# Arabidopsis thaliana Ras-related protein RABA1g (RABA1G)

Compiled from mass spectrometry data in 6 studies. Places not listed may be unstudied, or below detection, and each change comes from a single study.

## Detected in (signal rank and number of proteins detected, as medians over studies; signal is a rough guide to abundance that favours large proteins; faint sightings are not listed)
* seedling (Arabidopsis thaliana with Actinacidiphila bryophytorum); rank 760 of 2400 (1 study)
* seedling (Arabidopsis thaliana with Actinacidiphila cocklensis); rank 780 of 2400 (1 study)
* seed; rank 2500 of 7800 (1 study)
* cultured cells; rank 2400 of 5100 (2 studies)
* whole plant; rank 6600 of 10000 (1 study)

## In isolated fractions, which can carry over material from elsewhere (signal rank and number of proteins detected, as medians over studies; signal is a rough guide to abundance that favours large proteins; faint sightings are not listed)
* cultured cells, clathrin-coated vesicles; rank 840 of 3400 (1 study)